**skpo-3, ShK domain and PerOxidase domain containing protein in Caenorhabditis elegans**

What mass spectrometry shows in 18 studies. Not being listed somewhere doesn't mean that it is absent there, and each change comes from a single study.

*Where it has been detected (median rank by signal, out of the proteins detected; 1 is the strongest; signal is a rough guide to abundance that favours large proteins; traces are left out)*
  whole animal | #1000 of 5000 (3 studies, 340 to 1200)
  whole body | #2000 of 5100 (4 studies, 200 to 2800)
  adult worm | #1300 of 2100 (1 study)
  whole organism | #1900 of 4100 (6 studies, 980 to 2500)
  young adult | #2600 of 5200 (2 studies, 1800 to 3300)
  larva | #2200 of 3300 (1 study)

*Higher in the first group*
  mobility class C vs mobility class B — single whole aged Caenorhabditis elegans worms — 1.5× (n=10)
  L3 larvae (exiting dauer) vs dauer larvae — whole daf-2(e1370) mutant Caenorhabditis elegans larvae — quantified only in L3 larva (n=3)

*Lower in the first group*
  adult day 10 vs adult day 1 — single whole adult Caenorhabditis elegans worms — 1.6× (n=10)
  day 6 vs day 0, wild type — insoluble protein aggregates from Caenorhabditis elegans — 2.5× (n=3)
  ufd-3 mutant vs wild type — whole Caenorhabditis elegans worms — 1.6× (n=3)
  adult day 12 vs adult day 2, both control RNAi — whole adult Caenorhabditis elegans worms fed E. coli HT115 — 1.8× (n=5)